**XP_020952097.1 – far upstream element-binding protein 1 isoform X16, Sus scrofa**

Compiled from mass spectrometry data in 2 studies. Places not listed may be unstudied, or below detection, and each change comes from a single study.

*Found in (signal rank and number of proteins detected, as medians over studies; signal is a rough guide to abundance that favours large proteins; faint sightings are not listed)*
* heart | rank 670 of 1700 (1 study)
* skeletal muscle (thigh) | rank 920 of 1700 (1 study)
* skeletal muscle | rank 850 of 1400 (1 study)
* skeletal muscle (upper arm) | rank 980 of 1600 (1 study)